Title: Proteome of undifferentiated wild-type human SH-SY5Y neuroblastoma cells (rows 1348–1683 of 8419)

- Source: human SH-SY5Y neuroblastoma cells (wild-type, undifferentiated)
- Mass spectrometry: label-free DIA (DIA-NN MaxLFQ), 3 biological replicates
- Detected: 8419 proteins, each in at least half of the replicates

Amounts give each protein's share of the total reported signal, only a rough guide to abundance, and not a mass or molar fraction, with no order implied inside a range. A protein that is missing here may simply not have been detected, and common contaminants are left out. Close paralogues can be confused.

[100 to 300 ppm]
- ABHD10 Palmitoyl-protein thioesterase ABHD10, mitochondrial
- ACO2 Aconitate hydratase, mitochondrial
- ADRM1 Proteasomal ubiquitin receptor ADRM1
- ANP32A Acidic leucine-rich nuclear phosphoprotein 32 family member A
- AP3D1 AP-3 complex subunit delta-1
- ARFGAP1 ADP-ribosylation factor GTPase-activating protein 1
- ARFIP1 Arfaptin-1
- ASAH1 Acid ceramidase
- ATP6AP1 V-type proton ATPase subunit S1
- BUD31 Protein BUD31 homolog
- C1QBP Complement component 1 Q subcomponent-binding protein, mitochondrial
- CAB39 Calcium-binding protein 39
- CCN1 CCN family member 1
- CHORDC1 Cysteine and histidine-rich domain-containing protein 1
- CKAP5 Cytoskeleton-associated protein 5
- CKS1B Cyclin-dependent kinases regulatory subunit 1
- CLASP1 CLIP-associating protein 1
- CSNK2A2 Casein kinase II subunit alpha'
- CYCS Cytochrome c
- DARS2 Aspartate--tRNA ligase, mitochondrial
- DCXR L-xylulose reductase
- DDX46 Probable ATP-dependent RNA helicase DDX46
- DDX47 Probable ATP-dependent RNA helicase DDX47
- DHRS7 Dehydrogenase/reductase SDR family member 7
- DIS3 Exosome complex exonuclease RRP44
- DNAJC10 DnaJ homolog subfamily C member 10
- DNM2 Dynamin-2
- DYNC1LI1 Cytoplasmic dynein 1 light intermediate chain 1
- DYNC1LI2 Cytoplasmic dynein 1 light intermediate chain 2
- EMG1 Ribosomal RNA small subunit methyltransferase NEP1
- FARSA Phenylalanine--tRNA ligase alpha subunit
- FTSJ3 pre-rRNA 2'-O-ribose RNA methyltransferase FTSJ3
- GBE1 1,4-alpha-glucan-branching enzyme
- GFUS GDP-L-fucose synthase
- GLIPR2 Golgi-associated plant pathogenesis-related protein 1
- GMPR2 GMP reductase 2
- GNL3 Guanine nucleotide-binding protein-like 3
- GOSR2 Golgi SNAP receptor complex member 2
- GPAA1 GPI-anchor transamidase component GPAA1
- GPD2 Glycerol-3-phosphate dehydrogenase, mitochondrial
- GSDME Gasdermin-E
- HADH Hydroxyacyl-coenzyme A dehydrogenase, mitochondrial
- HDGFL2 Hepatoma-derived growth factor-related protein 2
- HMOX2 Heme oxygenase 2
- HNRNPLL Heterogeneous nuclear ribonucleoprotein L-like
- HSDL2 Hydroxysteroid dehydrogenase-like protein 2
- HSPBP1 Hsp70-binding protein 1
- HUWE1 E3 ubiquitin-protein ligase HUWE1
- IKBIP Inhibitor of nuclear factor kappa-B kinase-interacting protein
- ITGA6 Integrin alpha-6
- KIFBP KIF-binding protein
- KMT2A Histone-lysine N-methyltransferase 2A
- KNTC1 Kinetochore-associated protein 1
- LETM1 Mitochondrial proton/calcium exchanger protein
- LIPA Lysosomal acid lipase/cholesteryl ester hydrolase
- LUC7L3 Luc7-like protein 3
- LYAR Cell growth-regulating nucleolar protein
- MACF1 Microtubule-actin cross-linking factor 1, isoforms 1/2/3/4/5
- MAP2K3 Dual specificity mitogen-activated protein kinase kinase 3
- MAPRE3 Microtubule-associated protein RP/EB family member 3
- MARS1 Methionine--tRNA ligase, cytoplasmic
- MBOAT7 Membrane-bound acylglycerophosphatidylinositol O-acyltransferase MBOAT7
- MINPP1 Multiple inositol polyphosphate phosphatase 1
- MKI67 Proliferation marker protein Ki-67
- MOXD1 DBH-like monooxygenase protein 1
- MPZL1 Myelin protein zero-like protein 1
- MRC2 C-type mannose receptor 2
- MRPL45 Large ribosomal subunit protein mL45
- MT-ATP6 ATP synthase F(0) complex subunit a
- MTAP S-methyl-5'-thioadenosine phosphorylase
- MTHFD1L Monofunctional C1-tetrahydrofolate synthase, mitochondrial
- MYO1D Unconventional myosin-Id
- NAT14 Probable N-acetyltransferase 14
- NCLN BOS complex subunit NCLN
- NMT1 Glycylpeptide N-tetradecanoyltransferase 1
- NOSIP Nitric oxide synthase-interacting protein
- NUP133 Nuclear pore complex protein Nup133
- NUP205 Nuclear pore complex protein Nup205
- NUP88 Nuclear pore complex protein Nup88
- PAK1IP1 p21-activated protein kinase-interacting protein 1
- PARVA Alpha-parvin
- PBK Lymphokine-activated killer T-cell-originated protein kinase
- PELP1 Proline-, glutamic acid- and leucine-rich protein 1
- PGP Glycerol-3-phosphate phosphatase
- PIR Pirin
- PITRM1 Presequence protease, mitochondrial
- PKD2 Polycystin-2
- PMM2 Phosphomannomutase 2
- PMPCA Mitochondrial-processing peptidase subunit alpha
- PNN Pinin
- POFUT1 GDP-fucose protein O-fucosyltransferase 1
- POGLUT3 Protein O-glucosyltransferase 3
- POLR1C DNA-directed RNA polymerases I and III subunit RPAC1
- PPIH Peptidyl-prolyl cis-trans isomerase H
- PPP4C Serine/threonine-protein phosphatase 4 catalytic subunit
- PRCP Lysosomal Pro-X carboxypeptidase
- PREB Guanine nucleotide-exchange factor SEC12
- PREP Prolyl endopeptidase
- PRKRA Interferon-inducible double-stranded RNA-dependent protein kinase activator A
- PRPF3 U4/U6 small nuclear ribonucleoprotein Prp3
- PRPF31 U4/U6 small nuclear ribonucleoprotein Prp31
- PRPF4 U4/U6 small nuclear ribonucleoprotein Prp4
- PSMD9 26S proteasome non-ATPase regulatory subunit 9
- RAB32 Ras-related protein Rab-32
- RAB5A Ras-related protein Rab-5A
- RABL6 Rab-like protein 6
- RAP1GDS1 Rap1 GTPase-GDP dissociation stimulator 1
- RPL26L1 Ribosomal protein uL24-like
- RPS6KB1 Ribosomal protein S6 kinase beta-1
- RRP8 Ribosomal RNA-processing protein 8
- SAFB Scaffold attachment factor B1
- SEC24C Protein transport protein Sec24C
- SGPL1 Sphingosine-1-phosphate lyase 1
- SLC25A10 Mitochondrial dicarboxylate carrier
- SLC3A2 Amino acid transporter heavy chain SLC3A2
- SLC5A7 High affinity choline transporter 1
- SLIRP SRA stem-loop-interacting RNA-binding protein, mitochondrial
- SNAP23 Synaptosomal-associated protein 23
- SNX2 Sorting nexin-2
- SNX27 Sorting nexin-27
- SPCS3 Signal peptidase complex subunit 3
- SPTLC1 Serine palmitoyltransferase 1
- STX18 Syntaxin-18
- STX1B Syntaxin-1B
- SUCLA2 Succinate--CoA ligase [ADP-forming] subunit beta, mitochondrial
- SUMO1 Small ubiquitin-related modifier 1
- SURF1 Surfeit locus protein 1
- TBK1 Serine/threonine-protein kinase TBK1
- TBRG4 FAST kinase domain-containing protein 4
- TCERG1 Transcription elongation regulator 1
- TFG Protein TFG
- THOC2 THO complex subunit 2
- TK1 Thymidine kinase, cytosolic
- TMCO1 Calcium load-activated calcium channel
- TMX4 Thioredoxin-related transmembrane protein 4
- TOR1AIP1 Torsin-1A-interacting protein 1
- TOR1AIP2 Torsin-1A-interacting protein 2
- TSFM Elongation factor Ts, mitochondrial
- TSPO Translocator protein
- TSR1 Pre-rRNA-processing protein TSR1 homolog
- TWIST1 Twist-related protein 1
- U2SURP U2 snRNP-associated SURP motif-containing protein
- UBA6 Ubiquitin-like modifier-activating enzyme 6
- UBTF Nucleolar transcription factor 1
- UFL1 E3 UFM1-protein ligase 1
- UMPS Uridine 5'-monophosphate synthase
- UQCRC1 Cytochrome b-c1 complex subunit 1, mitochondrial
- VAMP7 Vesicle-associated membrane protein 7
- VPS35L VPS35 endosomal protein-sorting factor-like
- XRN2 5'-3' exoribonuclease 2

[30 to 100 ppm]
- ABCD3 ATP-binding cassette sub-family D member 3
- ACOT9 Acyl-coenzyme A thioesterase 9, mitochondrial
- ACOX1 Peroxisomal acyl-coenzyme A oxidase 1
- ACTR1A Alpha-centractin
- ACVR1 Activin receptor type-1
- ADPRS ADP-ribosylhydrolase ARH3
- AKAP9 A-kinase anchor protein 9
- AKR7A2 Aflatoxin B1 aldehyde reductase member 2
- AP1G1 AP-1 complex subunit gamma-1
- ARGLU1 Arginine and glutamate-rich protein 1
- ARHGAP29 Rho GTPase-activating protein 29
- ARPIN Arpin
- ASNS Asparagine synthetase [glutamine-hydrolyzing]
- ATL3 Atlastin-3
- ATOX1 Copper transport protein ATOX1
- ATP13A1 Endoplasmic reticulum transmembrane helix translocase
- ATP6V0D1 V-type proton ATPase subunit d 1
- ATXN10 Ataxin-10
- BCAR1 Breast cancer anti-estrogen resistance protein 1
- BDH2 Dehydrogenase/reductase SDR family member 6
- BMS1 Ribosome biogenesis protein BMS1 homolog
- BOP1 Ribosome biogenesis protein BOP1
- BTF3L4 Transcription factor BTF3 homolog 4
- CCDC47 PAT complex subunit CCDC47
- CD2BP2 CD2 antigen cytoplasmic tail-binding protein 2
- CENPF Centromere protein F
- CHTOP Chromatin target of PRMT1 protein
- CKB Creatine kinase B-type
- CMSS1 Protein CMSS1
- COPS4 COP9 signalosome complex subunit 4
- COPS6 COP9 signalosome complex subunit 6
- COX20 Cytochrome c oxidase assembly protein COX20, mitochondrial
- COX5B Cytochrome c oxidase subunit 5B, mitochondrial
- CPOX Oxygen-dependent coproporphyrinogen-III oxidase, mitochondrial
- CTSA Lysosomal protective protein
- CYB5R1 NADH-cytochrome b5 reductase 1
- CYRIB CYFIP-related Rac1 interactor B
- CZIB CXXC motif containing zinc binding protein
- DDX27 Probable ATP-dependent RNA helicase DDX27
- DHX8 ATP-dependent RNA helicase DHX8
- DIAPH1 Protein diaphanous homolog 1
- DNAJC7 DnaJ homolog subfamily C member 7
- DNPEP Aspartyl aminopeptidase
- EDC4 Enhancer of mRNA-decapping protein 4
- EEF1E1 Eukaryotic translation elongation factor 1 epsilon-1
- EFHD2 EF-hand domain-containing protein D2
- EIF2B4 Translation initiation factor eIF2B subunit delta
- ENO2 Gamma-enolase
- ERLIN1 Erlin-1
- EXOC7 Exocyst complex component 7
- EXOSC2 Exosome complex component RRP4
- EXOSC8 Exosome complex component RRP43
- FBLIM1 Filamin-binding LIM protein 1
- FIS1 Mitochondrial fission 1 protein
- FLOT2 Flotillin-2
- FTO Alpha-ketoglutarate-dependent dioxygenase FTO
- FUCA1 Tissue alpha-L-fucosidase
- GALK1 Galactokinase
- GAPVD1 GTPase-activating protein and VPS9 domain-containing protein 1
- GNB4 Guanine nucleotide-binding protein subunit beta-4
- GPX1 Glutathione peroxidase 1
- GRB2 Growth factor receptor-bound protein 2
- GTF2F1 General transcription factor IIF subunit 1
- HEXA Beta-hexosaminidase subunit alpha
- HNMT Histamine N-methyltransferase
- HTATSF1 17S U2 SnRNP complex component HTATSF1
- IDH3B Isocitrate dehydrogenase [NAD] subunit beta, mitochondrial
- IMP4 U3 small nucleolar ribonucleoprotein protein IMP4
- IST1 IST1 homolog
- JAM3 Junctional adhesion molecule C
- KLHL22 Kelch-like protein 22
- KPNA4 Importin subunit alpha-3
- LARP4B La-related protein 4B
- LSM14A Protein LSM14 homolog A
- LYPLA2 Acyl-protein thioesterase 2
- MACROH2A2 Core histone macro-H2A.2
- MAK16 Protein MAK16 homolog
- MAP2K2 Dual specificity mitogen-activated protein kinase kinase 2
- MAP4K4 Mitogen-activated protein kinase kinase kinase kinase 4
- MAP7D1 MAP7 domain-containing protein 1
- MESD LRP chaperone MESD
- MGST3 Glutathione S-transferase 3, mitochondrial
- MME Neprilysin
- MRPL10 Large ribosomal subunit protein uL10m
- MRPL17 Large ribosomal subunit protein bL17m
- MRPL18 Large ribosomal subunit protein uL18m
- MRPL22 Large ribosomal subunit protein uL22m
- MRPL38 Large ribosomal subunit protein mL38
- MRPL4 Large ribosomal subunit protein uL4m
- MRPL43 Large ribosomal subunit protein mL43
- MRPL9 Large ribosomal subunit protein bL9m
- MRPS16 Small ribosomal subunit protein bS16m
- MRPS23 Small ribosomal subunit protein mS23
- MRPS34 Small ribosomal subunit protein mS34
- MRPS6 Small ribosomal subunit protein bS6m
- MRRF Ribosome-recycling factor, mitochondrial
- MTG1 Mitochondrial ribosome-associated GTPase 1
- MYEF2 Myelin expression factor 2
- NAGK N-acetyl-D-glucosamine kinase
- NCK1 SH2/SH3 adapter protein NCK1
- NDUFB4 NADH dehydrogenase [ubiquinone] 1 beta subcomplex subunit 4
- NDUFS2 NADH dehydrogenase [ubiquinone] iron-sulfur protein 2, mitochondrial
- NEK9 Serine/threonine-protein kinase Nek9
- NIF3L1 NIF3-like protein 1
- NIP7 60S ribosome subunit biogenesis protein NIP7 homolog
- NKRF NF-kappa-B-repressing factor
- NME3 Nucleoside diphosphate kinase 3
- NME7 Nucleoside diphosphate kinase homolog 7
- NOB1 RNA-binding protein NOB1
- NSFL1C NSFL1 cofactor p47
- NUFIP2 FMR1-interacting protein NUFIP2
- NUP37 Nucleoporin Nup37
- NUP50 Nuclear pore complex protein Nup50
- NUP98 Nuclear pore complex protein Nup98-Nup96
- OXCT1 Succinyl-CoA:3-ketoacid coenzyme A transferase 1, mitochondrial
- PAFAH1B3 Platelet-activating factor acetylhydrolase IB subunit alpha1
- PALM2AKAP2 PALM2-AKAP2 fusion protein
- PCBD1 Pterin-4-alpha-carbinolamine dehydratase
- PCMT1 Protein-L-isoaspartate(D-aspartate) O-methyltransferase
- PCOLCE Procollagen C-endopeptidase enhancer 1
- PCYOX1 Prenylcysteine oxidase 1
- PCYT2 Ethanolamine-phosphate cytidylyltransferase
- PDCD11 Protein RRP5 homolog
- PDLIM4 PDZ and LIM domain protein 4
- PES1 Pescadillo homolog
- PHLDB2 Pleckstrin homology-like domain family B member 2
- PICALM Phosphatidylinositol-binding clathrin assembly protein
- PLBD2 Putative phospholipase B-like 2
- PPAT Amidophosphoribosyltransferase
- PRIM1 DNA primase small subunit
- PTMS Parathymosin
- PTPN1 Tyrosine-protein phosphatase non-receptor type 1
- PWP2 Periodic tryptophan protein 2 homolog
- PYCR1 Pyrroline-5-carboxylate reductase 1, mitochondrial
- RAB3GAP2 Rab3 GTPase-activating protein non-catalytic subunit
- RAVER1 Ribonucleoprotein PTB-binding 1
- RBBP9 Serine hydrolase RBBP9
- RBM4 RNA-binding protein 4
- RBX1 E3 ubiquitin-protein ligase RBX1
- RFC2 Replication factor C subunit 2
- RFC4 Replication factor C subunit 4
- RFC5 Replication factor C subunit 5
- ROCK1 Rho-associated protein kinase 1
- ROCK2 Rho-associated protein kinase 2
- RPL36A Large ribosomal subunit protein eL42
- RPL7L1 Ribosomal protein uL30-like
- RRP9 U3 small nucleolar RNA-interacting protein 2
- RTRAF RNA transcription, translation and transport factor protein
- SART1 U4/U6.U5 tri-snRNP-associated protein 1
- SAV1 Protein salvador homolog 1
- SCRIB Protein scribble homolog
- SEC23IP SEC23-interacting protein
- SEC63 Translocation protein SEC63 homolog
- SH3GLB1 Endophilin-B1
- SLC16A1 Monocarboxylate transporter 1
- SMARCC2 SWI/SNF complex subunit SMARCC2
- SMC3 Structural maintenance of chromosomes protein 3
- SNRPB2 U2 small nuclear ribonucleoprotein B''
- SNW1 SNW domain-containing protein 1
- SNX1 Sorting nexin-1
- SNX12 Sorting nexin-12
- SORD Sorbitol dehydrogenase
- SRPRB Signal recognition particle receptor subunit beta
- SRSF11 Serine/arginine-rich splicing factor 11
- SSR4 Translocon-associated protein subunit delta
- STK24 Serine/threonine-protein kinase 24
- STRN Striatin
- SUCLG2 Succinate--CoA ligase [GDP-forming] subunit beta, mitochondrial
- TFB2M Dimethyladenosine transferase 2, mitochondrial
- THUMPD1 THUMP domain-containing protein 1
- TIGAR Fructose-2,6-bisphosphatase TIGAR
- TMED7 Transmembrane emp24 domain-containing protein 7
- TMEM263 Transmembrane protein 263
- TNPO3 Transportin-3
- TOP2B DNA topoisomerase 2-beta
- TRIQK Triple QxxK/R motif-containing protein
- TST Thiosulfate sulfurtransferase
- UBA3 NEDD8-activating enzyme E1 catalytic subunit
- UQCRFS1 Cytochrome b-c1 complex subunit Rieske, mitochondrial
- VAPB Vesicle-associated membrane protein-associated protein B/C
- VPS4A Vacuolar protein sorting-associated protein 4A
- VPS4B Vacuolar protein sorting-associated protein 4B
- WASF2 Actin-binding protein WASF2
- WASL Actin nucleation-promoting factor WASL
- WDR77 Methylosome protein WDR77
- ZC3HAV1 Zinc finger CCCH-type antiviral protein 1